## SM with a 22:2 acyl chain

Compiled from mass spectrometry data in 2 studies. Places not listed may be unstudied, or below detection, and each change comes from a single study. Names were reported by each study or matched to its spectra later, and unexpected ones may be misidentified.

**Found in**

epididymal adipose tissue (Mus musculus) — 1 study
liver (Mus musculus) — 1 study
skeletal muscle (Mus musculus) — 1 study

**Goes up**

aged (112 weeks) vs young (8 weeks), in liver of male C57BL/6J mice: 2.5x (n=5)